Bos taurus MYH4, Myosin heavy chain 4

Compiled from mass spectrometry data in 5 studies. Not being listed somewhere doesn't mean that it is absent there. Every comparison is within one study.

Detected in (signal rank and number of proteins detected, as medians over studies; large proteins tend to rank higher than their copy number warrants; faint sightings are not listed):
• skeletal muscle [rank 82 of 590 (2 studies, 3 to 160)]
• longissimus thoracis muscle [rank 250 of 600 (1 study)]
• Brie cheese (microbial community with Bos taurus) [rank 760 of 1400 (1 study)]
• myoblasts [rank 3000 of 4800 (1 study)]

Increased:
• conventional differentiation medium vs undifferentiated myoblasts in myoblast medium — primary bovine myoblast lines derived from skeletal muscle and expanded in culture — 3.3× (n=2)